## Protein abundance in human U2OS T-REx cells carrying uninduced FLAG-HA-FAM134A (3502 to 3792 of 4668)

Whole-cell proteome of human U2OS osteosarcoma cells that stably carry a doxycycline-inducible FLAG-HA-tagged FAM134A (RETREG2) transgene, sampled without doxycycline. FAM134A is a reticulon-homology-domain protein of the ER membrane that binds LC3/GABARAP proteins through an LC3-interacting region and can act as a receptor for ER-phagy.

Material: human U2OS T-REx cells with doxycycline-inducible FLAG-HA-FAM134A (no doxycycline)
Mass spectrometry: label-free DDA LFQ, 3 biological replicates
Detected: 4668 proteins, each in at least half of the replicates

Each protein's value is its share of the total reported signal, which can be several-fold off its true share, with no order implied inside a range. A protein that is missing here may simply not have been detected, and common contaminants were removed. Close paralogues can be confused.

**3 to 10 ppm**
ABCB10 (ATP-binding cassette sub-family B member 10, mitochondrial); ABR (Active breakpoint cluster region-related protein); ACOT13 (Acyl-coenzyme A thioesterase 13); ACP2 (Lysosomal acid phosphatase); ACSF2 (Medium-chain acyl-CoA ligase ACSF2, mitochondrial); ACTR5 (Actin-related protein 5); ADAM17 (Disintegrin and metalloproteinase domain-containing protein 17); ADAR (Double-stranded RNA-specific adenosine deaminase); ADPGK (ADP-dependent glucokinase); AKAP9 (A-kinase anchor protein 9); ALDH1A2 (Retinal dehydrogenase 2); ALKBH1 (Nucleic acid dioxygenase ALKBH1); ANKLE2 (Ankyrin repeat and LEM domain-containing protein 2); ANKRD13A (Ankyrin repeat domain-containing protein 13A); ANKRD28 (Serine/threonine-protein phosphatase 6 regulatory ankyrin repeat subunit A); ANO10 (Anoctamin-10); ARF5 (ADP-ribosylation factor 5); ARFIP1 (Arfaptin-1); ARL6IP5 (PRA1 family protein 3); ARNT (Aryl hydrocarbon receptor nuclear translocator); ASAH1 (Acid ceramidase); ASS1 (Argininosuccinate synthase).
ATG12 (Ubiquitin-like protein ATG12); ATPAF1 (ATP synthase mitochondrial F1 complex assembly factor 1); AVL9 (Late secretory pathway protein AVL9 homolog); B4GALT1 (Beta-1,4-galactosyltransferase 1); BAG5 (BAG family molecular chaperone regulator 5); BBS9 (Protein PTHB1); BCAT2 (Branched-chain-amino-acid aminotransferase, mitochondrial); BCS1L (Mitochondrial chaperone BCS1); BDH1 (D-beta-hydroxybutyrate dehydrogenase, mitochondrial); BLOC1S2 (Biogenesis of lysosome-related organelles complex 1 subunit 2); BRAP (BRCA1-associated protein); BSDC1 (BSD domain-containing protein 1); C11orf98 (Uncharacterized protein C11orf98); C17orf75 (Protein Njmu-R1); CBL (E3 ubiquitin-protein ligase CBL); CCDC134 (Coiled-coil domain-containing protein 134); CCDC30 (Coiled-coil domain-containing protein 30); CCN1 (CCN family member 1); CCND2 (G1/S-specific cyclin-D2); CD59 (CD59 glycoprotein); CDC45 (Cell division control protein 45 homolog); CDK16 (Cyclin-dependent kinase 16).
CDKAL1 (Threonylcarbamoyladenosine tRNA methylthiotransferase); CDKN3 (Cyclin-dependent kinase inhibitor 3); CEP78 (Centrosomal protein of 78 kDa); CHAC2 (Glutathione-specific gamma-glutamylcyclotransferase 2); CHD8 (Chromodomain-helicase-DNA-binding protein 8); CHID1 (Chitinase domain-containing protein 1); CIAO3 (Cytosolic iron-sulfur assembly component 3); CISD3 (CDGSH iron-sulfur domain-containing protein 3, mitochondrial); CLASRP (CLK4-associating serine/arginine rich protein); COG2 (Conserved oligomeric Golgi complex subunit 2); COL4A2 (Collagen alpha-2(IV) chain); COMMD10 (COMM domain-containing protein 10); CREG1 (Protein CREG1); CROCC2 (Ciliary rootlet coiled-coil protein 2); CTH (Cystathionine gamma-lyase); CTR9 (RNA polymerase-associated protein CTR9 homolog); CUEDC2 (CUE domain-containing protein 2); DCP1A (mRNA-decapping enzyme 1A); DDHD1 (Phospholipase DDHD1); DDX55 (ATP-dependent RNA helicase DDX55); DESI1 (Desumoylating isopeptidase 1); DGKA (Diacylglycerol kinase alpha).
DNAJB6 (DnaJ homolog subfamily B member 6); DNAJC21 (DnaJ homolog subfamily C member 21); DOCK1 (Dedicator of cytokinesis protein 1); DOHH (Deoxyhypusine hydroxylase); DOK1 (Docking protein 1); DPCD (Protein DPCD); DROSHA (Ribonuclease 3); DSP (Desmoplakin); EBNA1BP2 (Probable rRNA-processing protein EBP2); ELOVL5 (Very long chain fatty acid elongase 5); ELP5 (Elongator complex protein 5); ENPP4 (Bis(5'-adenosyl)-triphosphatase ENPP4); EP300 (Histone acetyltransferase p300); EPB41 (Protein 4.1); EPDR1 (Mammalian ependymin-related protein 1); ERGIC1 (Endoplasmic reticulum-Golgi intermediate compartment protein 1); EXOC3 (Exocyst complex component 3); EXT2 (Exostosin-2); F7 (Coagulation factor VII); FAM118B (Protein FAM118B); FGF1 (Fibroblast growth factor 1); FKBP5 (Peptidyl-prolyl cis-trans isomerase FKBP5).
GABARAP (Gamma-aminobutyric acid receptor-associated protein); GABARAPL1 (Gamma-aminobutyric acid receptor-associated protein-like 1); GALT (Galactose-1-phosphate uridylyltransferase); GATAD2A (Transcriptional repressor p66-alpha); GFER (FAD-linked sulfhydryl oxidase ALR); GFM2 (Ribosome-releasing factor 2, mitochondrial); GHITM (Growth hormone-inducible transmembrane protein); GON7 (EKC/KEOPS complex subunit GON7); GPN3 (GPN-loop GTPase 3); GPR107 (Protein GPR107); GRPEL2 (GrpE protein homolog 2, mitochondrial); GTF2H2C/GTF2H2 (General transcription factor IIH subunit 2-like protein); GUSB (Beta-glucuronidase); HAUS6 (HAUS augmin-like complex subunit 6); HEATR1 (HEAT repeat-containing protein 1); HINT3 (Adenosine 5'-monophosphoramidase HINT3); HIRIP3 (HIRA-interacting protein 3); HMGN5 (High mobility group nucleosome-binding domain-containing protein 5); HS2ST1 (Heparan sulfate 2-O-sulfotransferase 1); HUS1 (Checkpoint protein HUS1); ICE2 (Little elongation complex subunit 2); INTS1 (Integrator complex subunit 1).
ISCA2 (Iron-sulfur cluster assembly 2 homolog, mitochondrial); KDSR (3-ketodihydrosphingosine reductase); KEAP1 (Kelch-like ECH-associated protein 1); KIF14 (Kinesin-like protein KIF14); KYAT1 (Kynurenine--oxoglutarate transaminase 1); LAMB3 (Laminin subunit beta-3); LAMTOR3 (Ragulator complex protein LAMTOR3); LAS1L (Ribosomal biogenesis protein LAS1L); LGMN (Legumain); LHPP (Phospholysine phosphohistidine inorganic pyrophosphate phosphatase); LIMD1 (LIM domain-containing protein 1); LIPA (Lysosomal acid lipase/cholesteryl ester hydrolase); LMF2 (Lipase maturation factor 2); LRRC7 (Leucine-rich repeat-containing protein 7); LYPLAL1 (Lysophospholipase-like protein 1); MEA1 (Male-enhanced antigen 1); MED22 (Mediator of RNA polymerase II transcription subunit 22); MEF2D (Myocyte-specific enhancer factor 2D); METTL15 (12S rRNA N(4)-cytidine methyltransferase METTL15); MFN1 (Mitofusin-1); MGAT2 (Alpha-1,6-mannosyl-glycoprotein 2-beta-N-acetylglucosaminyltransferase); MIA2 (Melanoma inhibitory activity protein 2).
MKKS (Alternative protein MKKS); MLKL (Mixed lineage kinase domain-like protein); MPI (Mannose-6-phosphate isomerase); MRPL32 (Large ribosomal subunit protein bL32m); MRPL34 (Large ribosomal subunit protein bL34m); MRPL35 (Large ribosomal subunit protein bL35m); MRPS11 (Small ribosomal subunit protein uS11m); MRPS18C (Small ribosomal subunit protein bS18m); MRPS24 (Small ribosomal subunit protein uS3m); MTMR12 (Myotubularin-related protein 12); MTMR2 (Phosphatidylinositol-3,5-bisphosphate 3-phosphatase MTMR2); MYL1/MYL3 (Myosin light chain 1/3, skeletal muscle isoform); NAB2 (NGFI-A-binding protein 2); NADK2 (NAD kinase 2, mitochondrial); NBAS (NBAS subunit of NRZ tethering complex); NCBP2AS2 (Protein NCBP2AS2); NDN (Necdin); NDUFA8 (NADH dehydrogenase [ubiquinone] 1 alpha subcomplex subunit 8); NDUFAF7 (Protein arginine methyltransferase NDUFAF7, mitochondrial); NDUFB9 (NADH dehydrogenase [ubiquinone] 1 beta subcomplex subunit 9); NDUFS5 (NADH dehydrogenase [ubiquinone] iron-sulfur protein 5); NDUFS7 (NADH dehydrogenase [ubiquinone] iron-sulfur protein 7, mitochondrial).
NECAP2 (Adaptin ear-binding coat-associated protein 2); NEIL2 (Endonuclease 8-like 2); NFIC (Nuclear factor 1 C-type); NFYC (Nuclear transcription factor Y subunit gamma); NHEJ1 (Non-homologous end-joining factor 1); NOC3L (Nucleolar complex protein 3 homolog); NOP10 (H/ACA ribonucleoprotein complex subunit 3); NRF1 (Nuclear respiratory factor 1); NUMA1 (Nuclear mitotic apparatus protein 1); OCLN (Occludin); ODR4 (Protein odr-4 homolog); OTUD4 (OTU domain-containing protein 4); OTUD5 (OTU domain-containing protein 5); OXA1L (Mitochondrial inner membrane protein OXA1L); OXSM (3-oxoacyl-[acyl-carrier-protein] synthase, mitochondrial); P3H4 (Endoplasmic reticulum protein SC65); PALS1 (Protein PALS1); PANX1 (Pannexin-1); PCNT (Pericentrin); PCYT2 (Ethanolamine-phosphate cytidylyltransferase); PHLDA3 (Pleckstrin homology-like domain family A member 3); PI4KB (Phosphatidylinositol 4-kinase beta).
PIK3R4 (Phosphoinositide 3-kinase regulatory subunit 4); PKN1 (Serine/threonine-protein kinase N1); PNMA2 (Paraneoplastic antigen Ma2); PNPLA6 (Patatin-like phospholipase domain-containing protein 6); POLR1A (DNA-directed RNA polymerase I subunit RPA1); POLR3B (DNA-directed RNA polymerase III subunit RPC2); POLR3E (DNA-directed RNA polymerase III subunit RPC5); PPIP5K2 (Inositol hexakisphosphate and diphosphoinositol-pentakisphosphate kinase 2); PPOX (Protoporphyrinogen oxidase); PPP1R11 (E3 ubiquitin-protein ligase PPP1R11); PRAME (Melanoma antigen preferentially expressed in tumors); PRC1 (Protein regulator of cytokinesis 1); PRCC (Proline-rich protein PRCC); PRPF39 (Pre-mRNA-processing factor 39); PRR14L (Protein PRR14L); PRXL2B (Prostamide/prostaglandin F synthase); PSTPIP2 (Proline-serine-threonine phosphatase-interacting protein 2); PTAR1 (Protein prenyltransferase alpha subunit repeat-containing protein 1); PTBP3 (Polypyrimidine tract-binding protein 3); PTGR3 (Prostaglandin reductase 3); PTK7 (Inactive tyrosine-protein kinase 7); PTS (6-pyruvoyl tetrahydrobiopterin synthase).
PUM2 (Pumilio homolog 2); RAB22A (Ras-related protein Rab-22A); RABIF (Guanine nucleotide exchange factor MSS4); RAC2 (Ras-related C3 botulinum toxin substrate 2); RALB (Ras-related protein Ral-B); RANBP9 (Ran-binding protein 9); RAPH1 (Ras-associated and pleckstrin homology domains-containing protein 1); RASA4/RASA4B (Ras GTPase-activating protein 4); RASAL2 (Ras GTPase-activating protein nGAP); RBM7 (RNA-binding protein 7); RBMS1 (RNA-binding motif, single-stranded-interacting protein 1); RETSAT (All-trans-retinol 13,14-reductase); RGPD3/RGPD1/RGPD2 (RanBP2-like and GRIP domain-containing protein 3); RIGI (Antiviral innate immune response receptor RIG-I); RING1 (E3 ubiquitin-protein ligase RING1); RINT1 (RAD50-interacting protein 1); RIPK2 (Receptor-interacting serine/threonine-protein kinase 2); RNF126 (E3 ubiquitin-protein ligase RNF126); RNF14 (E3 ubiquitin-protein ligase RNF14); RPL36A (Large ribosomal subunit protein eL42); RPL7L1 (Ribosomal protein uL30-like); RPS4Y2 (Small ribosomal subunit protein eS4, Y isoform 2).
RRAS (Ras-related protein R-Ras); SAMD9 (Sterile alpha motif domain-containing protein 9); SASS6 (Spindle assembly abnormal protein 6 homolog); SCAF8 (SR-related and CTD-associated factor 8); SCRN3 (Secernin-3); SDCBP (Syntenin-1); SDHAF2 (Succinate dehydrogenase assembly factor 2, mitochondrial); SELENOF (Selenoprotein F); SETD7 (Histone-lysine N-methyltransferase SETD7); SIRT1 (NAD-dependent protein deacetylase sirtuin-1); SKA1 (SKA complex subunit 1); SLC38A2 (Sodium-coupled neutral amino acid symporter 2); SLFN14 (Protein SLFN14); SMN1 (Survival motor neuron protein); SNX9 (Sorting nexin-9); SP1 (Transcription factor Sp1); SRC (Proto-oncogene tyrosine-protein kinase Src); SREK1 (Splicing regulatory glutamine/lysine-rich protein 1); SSR3 (Translocon-associated protein subunit gamma); SSU72 (RNA polymerase II subunit A C-terminal domain phosphatase SSU72); STARD7 (StAR-related lipid transfer protein 7, mitochondrial); STIM1 (Stromal interaction molecule 1).
STK10 (Serine/threonine-protein kinase 10); STK3 (Serine/threonine-protein kinase 3); STK38 (Serine/threonine-protein kinase 38); STK39 (STE20/SPS1-related proline-alanine-rich protein kinase); STX12 (Syntaxin-12); STX5 (Syntaxin-5); SUGCT (Succinyl-CoA:glutarate CoA-transferase); SYNGR2 (Synaptogyrin-2); SYNJ2BP-COX16 (Cytochrome c oxidase assembly protein COX16 homolog, mitochondrial); TANC1 (Protein TANC1); TCEAL2 (Transcription elongation factor A protein-like 2); TDP2 (Tyrosyl-DNA phosphodiesterase 2); TGFB1I1 (Transforming growth factor beta-1-induced transcript 1 protein); THG1L (Probable tRNA(His) guanylyltransferase); TLN2 (Talin-2); TMED2 (Transmembrane emp24 domain-containing protein 2); TMEM11 (Transmembrane protein 11, mitochondrial); TMEM30A/TMEM30B (Cell cycle control protein 50A); TNIP1 (TNFAIP3-interacting protein 1); TOR1A (Torsin-1A); TRAPPC13 (Trafficking protein particle complex subunit 13); TRAPPC2L (Trafficking protein particle complex subunit 2-like protein).
TRAPPC6B (Trafficking protein particle complex subunit 6B); TRAPPC8 (Trafficking protein particle complex subunit 8); TRIM58 (E3 ubiquitin-protein ligase TRIM58); TRMT61B (tRNA (adenine(58)-N(1))-methyltransferase, mitochondrial); TSEN34 (tRNA-splicing endonuclease subunit Sen34); TSR2 (Pre-rRNA-processing protein TSR2 homolog); TTF2 (Transcription termination factor 2); TTPAL (Alpha-tocopherol transfer protein-like); TUSC2 (Tumor suppressor candidate 2); TUSC3 (Dolichyl-diphosphooligosaccharide--protein glycosyltransferase subunit TUSC3); TXNDC15 (Thioredoxin domain-containing protein 15); UBAC1 (Ubiquitin-associated domain-containing protein 1); UBE2A (Ubiquitin-conjugating enzyme E2 A); UBE2D1/UBE2D4 (Ubiquitin-conjugating enzyme E2 D1); UEVLD (Ubiquitin-conjugating enzyme E2 variant 3); URI1 (Unconventional prefoldin RPB5 interactor 1); USP32 (Ubiquitin carboxyl-terminal hydrolase 32); VIPAS39 (Spermatogenesis-defective protein 39 homolog); VPS11 (Vacuolar protein sorting-associated protein 11 homolog); WASF1 (Actin-binding protein WASF1); WASL (Actin nucleation-promoting factor WASL); WDR59 (GATOR2 complex protein WDR59).
XAGE1A (X antigen family member 1); YTHDC2 (3'-5' RNA helicase YTHDC2); ZMIZ1 (Zinc finger MIZ domain-containing protein 1); ZNF622 (Cytoplasmic 60S subunit biogenesis factor ZNF622); ZNHIT6 (Box C/D snoRNA protein 1).